== Mus musculus Sdhb Succinate dehydrogenase [ubiquinone] iron-sulfur subunit, mitochondrial [Q9CQA3] (entries 1 to 275 of 550) ==

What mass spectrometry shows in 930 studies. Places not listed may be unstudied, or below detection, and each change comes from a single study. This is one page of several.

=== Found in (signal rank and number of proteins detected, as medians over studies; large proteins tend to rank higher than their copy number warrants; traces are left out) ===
- gastric epithelial cells; rank 36 of 4400 (1 study)
- sperm; rank 65 of 4200 (3 studies, 61 to 150)
- adipose tissue; rank 87 of 6500 (1 study)
- cultured hippocampal neurons; rank 74 of 4400 (1 study)
- right atrium; rank 86 of 5500 (2 studies, 52 to 120)
- right ventricle; rank 80 of 4800 (4 studies, 61 to 87)
- left ventricle; rank 80 of 4700 (6 studies, 58 to 100)
- left atrium; rank 87 of 5300 (2 studies, 50 to 120)
- muscle-tendon junction; rank 73 of 3400 (1 study)
- primary hepatocytes; rank 90 of 4900 (2 studies, 31 to 150)
- spinal cord stem cell cultures; rank 100 of 4900 (1 study)
- brown adipose tissue; rank 91 of 3800 (12 studies, middle half 79 to 110)
- small intestine epithelium; rank 100 of 4200 (2 studies, 75 to 130)
- heart; rank 93 of 3300 (40 studies, middle half 60 to 110)
- kidney tubules; rank 130 of 6100 (2 studies, 120 to 130)
- intestinal epithelial cells; rank 140 of 7300 (1 study)
- heart left ventricle; rank 88 of 2500 (8 studies, middle half 65 to 100)
- cardiomyocytes; rank 73 of 1600 (4 studies, 41 to 170)
- heart infarct border zone; rank 110 of 2900 (1 study)
- colon epithelium (Mus musculus with Citrobacter rodentium); rank 170 of 6300 (1 study)
- kidney; rank 150 of 4600 (29 studies, middle half 110 to 210)
- diaphragm; rank 170 of 6100 (1 study)
- hepatocytes; rank 130 of 3600 (6 studies, 64 to 320)
- intestine; rank 180 of 6000 (4 studies, 130 to 230)
- cardiac outflow tract; rank 180 of 6200 (1 study)
- colon epithelial cells; rank 160 of 4700 (5 studies, 59 to 1100)
- astrocytes; rank 200 of 6800 (2 studies, 110 to 290)
- stomach; rank 210 of 7700 (3 studies, 140 to 410)
- jejunum; rank 160 of 4500 (4 studies, 65 to 280)
- type II pneumocytes; rank 100 of 1600 (1 study)
- Purkinje cells; rank 140 of 2600 (1 study)
- muscle; rank 160 of 3500 (3 studies, 140 to 180)
- liver sinusoidal endothelial cells; rank 240 of 6500 (1 study)
- extensor digitorum longus muscle; rank 180 of 3400 (2 studies, 150 to 210)
- skeletal muscle fibers; rank 120 of 1500 (3 studies, 85 to 140)
- pancreatic islets; rank 230 of 5500 (7 studies, 88 to 590)
- gonadal adipose tissue; rank 260 of 6400 (1 study)
- splenic red pulp macrophages; rank 260 of 6400 (1 study)
- large intestine; rank 280 of 7300 (1 study)
- soleus muscle; rank 180 of 2700 (9 studies, middle half 140 to 190)
- skeletal muscle; rank 190 of 3000 (18 studies, middle half 120 to 220)
- submandibular gland; rank 210 of 3900 (1 study)
- hippocampal neurons; rank 290 of 7300 (2 studies, 200 to 390)
- glomerulus; rank 230 of 4200 (5 studies, 77 to 470)
- hepatoma cells; rank 330 of 8600 (1 study)
- quadriceps muscle; rank 200 of 3100 (3 studies, 140 to 240)
- liver; rank 260 of 4400 (98 studies, middle half 200 to 330)
- subcutaneous white adipose tissue; rank 300 of 6100 (3 studies, 280 to 400)
- ventral tegmental area; rank 220 of 3200 (1 study)
- kidney (Mus musculus with Mouse kidney parvovirus); rank 180 of 2100 (1 study)
- ovary; rank 320 of 6900 (2 studies, 300 to 350)
- tibialis anterior muscle; rank 170 of 1900 (4 studies, 140 to 210)
- hematopoietic progenitor cells; rank 340 of 6600 (1 study)
- tendon; rank 230 of 3000 (2 studies, 72 to 390)
- gastrocnemius muscle; rank 200 of 2300 (8 studies, middle half 160 to 220)
- subcutaneous adipose tissue; rank 340 of 6200 (2 studies, 280 to 410)
- kidney glomerulus; rank 410 of 8800 (1 study)
- liver-recruited macrophages; rank 300 of 4600 (1 study)
- cortical cultures; rank 290 of 4200 (1 study)
- MIN6 cells; rank 340 of 5600 (2 studies, 300 to 370)
- cerebellum; rank 270 of 3600 (11 studies, middle half 200 to 360)
- bone marrow inflammatory monocytes; rank 380 of 6700 (1 study)
- glomeruli; rank 460 of 9700 (1 study)
- cortical cultures (Mus musculus with Human alphaherpesvirus 1); rank 300 of 4100 (1 study)
- gonadal white adipocytes; rank 410 of 7600 (1 study)
- visceral adipose tissue; rank 370 of 6300 (2 studies, 280 to 470)
- IMG microglial cells; rank 420 of 7700 (2 studies, 360 to 470)
- intestinal organoids; rank 320 of 4600 (3 studies, 310 to 320)
- brain; rank 320 of 4400 (44 studies, middle half 240 to 510)
- circle of Willis; rank 300 of 4000 (1 study)
- thalamus; rank 360 of 5200 (2 studies, 340 to 370)
- renal proximal tubule cells; rank 220 of 2000 (1 study)
- rectus femoris muscle; rank 260 of 2700 (1 study)
- aortic root; rank 250 of 2400 (1 study)
- cortical neurons; rank 370 of 5100 (8 studies, middle half 340 to 480)
- distal colon; rank 400 of 6000 (1 study)
- pancreatic epithelial cells; rank 390 of 5400 (1 study)
- round spermatids; rank 420 of 6100 (2 studies, 250 to 580)
- osteoclasts; rank 310 of 3400 (1 study)
- proximal colon; rank 410 of 5900 (1 study)
- prefrontal cortex; rank 400 of 5600 (4 studies, 220 to 440)
- cecum; rank 350 of 4200 (1 study)
- neural retina; rank 430 of 6200 (2 studies, 320 to 530)
- olfactory bulb; rank 330 of 3600 (3 studies, 190 to 520)
- sublingual gland; rank 340 of 3900 (1 study)
- activated splenocytes; rank 400 of 5000 (1 study)
- spermatocytes; rank 460 of 7000 (1 study)
- J774A.1 cells; rank 430 of 5900 (1 study)
- thymus; rank 500 of 7800 (3 studies, 360 to 540)
- spinal cord; rank 320 of 3300 (6 studies, 280 to 400)
- alveolar type 2 cells; rank 340 of 3700 (1 study)
- peritoneal mast cells; rank 390 of 4700 (1 study)
- Neuro-2a cells; rank 410 of 5200 (4 studies, 340 to 1000)
- hippocampus; rank 360 of 4100 (49 studies, middle half 290 to 480)
- pluripotent stem cells; rank 480 of 7000 (1 study)
- colon enterocytes; rank 220 of 1500 (1 study)
- brainstem; rank 330 of 3300 (1 study)
- microglia; rank 440 of 6000 (9 studies, middle half 330 to 470)
- brain endothelial cells; rank 350 of 3700 (6 studies, 160 to 520)
- thoracic aorta; rank 380 of 4400 (2 studies, 350 to 420)
- striatum; rank 400 of 4700 (11 studies, middle half 260 to 430)
- RAW264.7 cells; rank 410 of 4900 (5 studies, 250 to 640)
- intestinal crypts; rank 360 of 3800 (2 studies, 140 to 590)
- pelvis; rank 460 of 6100 (1 study)
- triceps brachii muscle; rank 270 of 2000 (1 study)
- forearm bone; rank 490 of 6400 (1 study)
- BMA3.1A7 cells; rank 460 of 5500 (1 study)
- pancreatic cancer cells; rank 530 of 7100 (1 study)
- pancreas; rank 440 of 4800 (4 studies, 320 to 1300)
- neuroblastoma tumor; rank 580 of 8200 (2 studies, 420 to 740)
- spinal cord macrophages; rank 580 of 8400 (1 study)
- cerebral cortex; rank 430 of 4400 (16 studies, middle half 270 to 490)
- immortalized bone marrow-derived macrophages; rank 430 of 4400 (5 studies, 300 to 1300)
- lymph node T cells; rank 540 of 7000 (1 study)
- frontal cortex; rank 420 of 4200 (3 studies, 340 to 490)
- EpH4 cells; rank 280 of 1800 (1 study)
- forebrain excitatory neurons; rank 460 of 4700 (1 study)
- C2C12 myotubes; rank 410 of 3700 (4 studies, 110 to 630)
- GT1-7 cells; rank 410 of 3700 (1 study)
- epididymal white adipose tissue; rank 470 of 4800 (5 studies, 280 to 620)
- flexor digitorum brevis muscle; rank 280 of 1700 (1 study)
- spermatogonia; rank 530 of 5900 (2 studies, 470 to 590)
- inhibitory forebrain neurons; rank 430 of 3800 (1 study)
- cortical GFP-negative cells; rank 440 of 3900 (2 studies, 400 to 480)
- hematopoietic stem cells; rank 490 of 4900 (2 studies, 440 to 540)
- colon; rank 400 of 3300 (12 studies, middle half 360 to 480)
- colon absorptive progenitor cells; rank 290 of 1600 (1 study)
- reprogrammed hepatocytes; rank 440 of 3800 (1 study)
- macrophages; rank 520 of 5500 (2 studies, 350 to 700)
- spleen; rank 600 of 7000 (10 studies, middle half 510 to 640)
- cortex; rank 420 of 3400 (4 studies, 190 to 520)
- back skin dermis; rank 320 of 1900 (1 study)
- dorsal root ganglion; rank 660 of 7900 (3 studies, 430 to 700)
- peritoneal exudate cells; rank 520 of 4700 (1 study)
- blood basophils; rank 460 of 3700 (1 study)
- hypothalamus; rank 470 of 3900 (9 studies, middle half 330 to 540)
- small intestine; rank 540 of 5200 (3 studies, 160 to 630)
- forebrain; rank 520 of 4700 (2 studies, 210 to 830)
- corpus callosum; rank 540 of 5100 (2 studies, 380 to 710)
- Hoxb8-derived macrophages; rank 550 of 5100 (2 studies, 420 to 670)
- ear dermis; rank 340 of 2000 (1 study)
- bone marrow-derived dendritic cells; rank 410 of 2900 (2 studies, 370 to 460)
- preosteoclasts; rank 580 of 5600 (1 study)
- colon crypt stem cells; rank 310 of 1600 (1 study)
- lung; rank 550 of 5000 (21 studies, middle half 450 to 790)
- Y1 cells; rank 460 of 3400 (1 study)
- cerebral microvessels; rank 380 of 2300 (1 study)
- superior mesenteric artery; rank 390 of 2400 (1 study)
- testis; rank 560 of 5200 (9 studies, middle half 440 to 650)
- preMegE bone marrow progenitors; rank 510 of 4200 (1 study)
- N9 microglia; rank 630 of 6300 (1 study)
- NSC-34 cells; rank 630 of 6300 (1 study)
- trachea; rank 280 of 1300 (1 study)
- primary myoblasts; rank 570 of 5000 (2 studies, 350 to 780)
- preCFU-E bone marrow progenitors; rank 530 of 4400 (1 study)
- neural stem cells; rank 480 of 3600 (4 studies, 180 to 1700)
- calvaria; rank 540 of 4600 (1 study)
- aorta; rank 420 of 2800 (6 studies, 240 to 750)
- mesangial cells; rank 480 of 3500 (1 study)
- bone marrow-derived dendritic cells (Mus musculus with Murine coronavirus); rank 410 of 2600 (1 study)
- Paneth cells (Mus musculus with Salmonella enterica); rank 550 of 4600 (1 study)
- intestinal villus; rank 260 of 1000 (1 study)
- Paneth cells; rank 560 of 4600 (1 study)
- intestinal smooth muscle; rank 260 of 960 (1 study)
- somites; rank 730 of 7500 (1 study)
- calvarial osteoblasts; rank 590 of 4800 (1 study)
- peritoneal macrophages; rank 700 of 6800 (1 study)
- LLC cells; rank 620 of 5500 (1 study)
- Th17 cells; rank 570 of 4600 (2 studies, 570 to 580)
- cultured microglia; rank 720 of 7000 (1 study)
- cortico-hippocampal neurons; rank 530 of 3800 (1 study)
- embryonic cerebral cortex; rank 680 of 6200 (2 studies, 400 to 960)
- C2C12 cells; rank 670 of 6100 (2 studies, 650 to 690)
- late 2-cell embryo; rank 630 of 5200 (2 studies, 430 to 820)
- T cells; rank 620 of 5100 (4 studies, 480 to 890)
- back skin; rank 520 of 3600 (1 study)
- caudate putamen; rank 330 of 1500 (1 study)
- late 1-cell embryo; rank 640 of 5200 (2 studies, 430 to 840)
- medial forebrain bundle; rank 340 of 1500 (1 study)
- glomerular endothelial cells; rank 560 of 4000 (1 study)
- Hoxb8-FL cells; rank 460 of 2600 (1 study)
- anterior presomitic mesoderm; rank 780 of 7500 (1 study)
- medial prefrontal cortex; rank 440 of 2400 (1 study)
- motor cortex; rank 410 of 2100 (1 study)
- femur; rank 550 of 3700 (2 studies, 520 to 590)
- immortalized macrophages; rank 530 of 3400 (2 studies, 480 to 580)
- bone marrow; rank 610 of 4400 (4 studies, 350 to 790)
- posterior presomitic mesoderm; rank 790 of 7400 (1 study)
- ventral mesencephalon; rank 350 of 1500 (1 study)
- nucleus accumbens; rank 390 of 1700 (4 studies, 220 to 430)
- lung fibroblasts; rank 790 of 7100 (1 study)
- midbrain; rank 680 of 5100 (1 study)
- primary neurons; rank 680 of 5000 (2 studies, 410 to 940)
- γδT17 cells; rank 740 of 6100 (1 study)
- colon (Mus musculus with Citrobacter rodentium); rank 660 of 4700 (1 study)
- CD4+ T cells; rank 750 of 6100 (9 studies, middle half 660 to 780)
- podocytes; rank 720 of 5500 (2 studies, 540 to 900)
- blood progenitor cells; rank 890 of 8300 (1 study)
- skin fibroblasts; rank 720 of 5400 (1 study)
- MEF cells; rank 700 of 5100 (1 study)
- B cells; rank 770 of 6000 (3 studies, 530 to 800)
- fibroblasts; rank 790 of 6400 (2 studies, 750 to 830)
- CD8+ T cells; rank 800 of 6500 (15 studies, middle half 620 to 1000)
- 3T3-L1 adipocytes; rank 540 of 3000 (1 study)
- prostate; rank 560 of 3100 (2 studies, 490 to 620)
- fetal liver HSPCs; rank 620 of 3800 (1 study)
- ileum; rank 400 of 1600 (3 studies, 330 to 490)
- B16 cells; rank 760 of 5600 (1 study)
- hippocampal CA pyramidal cell layer; rank 620 of 3800 (1 study)
- spleen T cells; rank 600 of 3300 (1 study)
- kidney cortex; rank 440 of 1800 (1 study)
- muscle satellite cells; rank 550 of 2700 (1 study)
- BV-2 cells; rank 830 of 6000 (5 studies, 650 to 1500)
- NCU10K cells; rank 640 of 3600 (1 study)
- spinal cord neural stem cells; rank 780 of 5400 (1 study)
- tenocytes; rank 840 of 6200 (1 study)
- E0771 cells; rank 830 of 6000 (1 study)
- bone marrow monocytes; rank 700 of 4100 (1 study)
- colon secretory progenitor cells; rank 370 of 1100 (1 study)
- embryo; rank 800 of 5400 (2 studies, 630 to 970)
- T-cell blasts; rank 700 of 4100 (1 study)
- activated B cells; rank 970 of 7800 (2 studies, 700 to 1200)
- lung tumor; rank 780 of 5000 (2 studies, 530 to 1000)
- kidney medullary cells; rank 720 of 4200 (1 study)
- bone marrow-derived macrophages; rank 790 of 5100 (11 studies, middle half 650 to 1100)
- retina; rank 620 of 3000 (16 studies, middle half 450 to 730)
- mast cells; rank 920 of 6600 (1 study)
- MII oocytes; rank 830 of 5200 (3 studies, 470 to 1000)
- bone marrow pro/pre-B cells; rank 750 of 4200 (1 study)
- CGR8 cells; rank 910 of 6000 (1 study)
- hippocampal graft (Homo sapiens with Mus musculus); rank 1000 of 7600 (1 study)
- colon tuft cells; rank 340 of 830 (1 study)
- mixed forebrain culture; rank 680 of 3300 (1 study)
- forepaw; rank 710 of 3500 (1 study)
- hippocampal slice culture; rank 500 of 1800 (1 study)
- alveolar macrophages; rank 760 of 4000 (1 study)
- TtT/GF cells; rank 530 of 2000 (1 study)
- embryonic fibroblasts; rank 840 of 4800 (26 studies, middle half 620 to 1100)
- Hoxb8 progenitor cells; rank 830 of 4800 (1 study)
- gastruloids; rank 870 of 5000 (1 study)
- natural killer cells; rank 840 of 4600 (2 studies, 450 to 1200)
- cortical astrocytes; rank 770 of 3900 (2 studies, 570 to 970)
- paw skin; rank 1000 of 6900 (2 studies, 850 to 1200)
- neocortex; rank 900 of 5100 (1 study)
- skin; rank 650 of 2600 (4 studies, 590 to 760)
- feces (microbial community with Mus musculus); rank 340 of 720 (2 studies, 320 to 360)
- spleen B cells; rank 980 of 5900 (2 studies, 870 to 1100)
- cytotoxic T cells; rank 1000 of 6600 (5 studies, 960 to 1300)
- MutuDC cells; rank 1000 of 6400 (1 study)
- leukemia stem cells; rank 990 of 6100 (2 studies)
- granulosa cells; rank 720 of 3200 (1 study)
- sciatic nerve; rank 1000 of 6400 (5 studies, 420 to 1300)
- lymph node fibroblastic reticular cells; rank 680 of 2800 (1 study)
- morula; rank 640 of 2400 (4 studies, 400 to 850)
- AML12 cells; rank 830 of 4100 (3 studies, 610 to 1000)
- pre-B cells; rank 710 of 3000 (2 studies, 570 to 860)
- dentate gyrus granule cell layer; rank 800 of 3700 (1 study)
- KP-1 cells; rank 800 of 3600 (1 study)
- activated T cells; rank 630 of 2300 (1 study)
- lacrimal gland; rank 510 of 1500 (1 study)
- LSK hematopoietic stem and progenitor cells; rank 530 of 1500 (1 study)
- pancreatic cancer organoids; rank 970 of 5100 (1 study)
- head; rank 1000 of 5800 (1 study)
- 4-cell embryo; rank 620 of 2000 (3 studies, 430 to 800)
- AML cells; rank 1000 of 5600 (1 study)
- heart endothelial cells; rank 390 of 820 (1 study)
- lung adenocarcinoma cells; rank 1000 of 5500 (1 study)
- reticulocytes; rank 620 of 2000 (1 study)
- embryonic stem cells; rank 980 of 4900 (26 studies, middle half 840 to 1100)
- tail tendon; rank 680 of 2300 (1 study)
- cecal submucosal edema; rank 640 of 2100 (1 study)
- Th2 cells; rank 1200 of 7200 (2 studies, 700 to 1700)
- blastocyst; rank 940 of 4300 (4 studies, 590 to 1600)
- 8-cell embryo; rank 700 of 2400 (3 studies, 490 to 850)
- Ba/F3 cells; rank 1000 of 4900 (3 studies, 940 to 1100)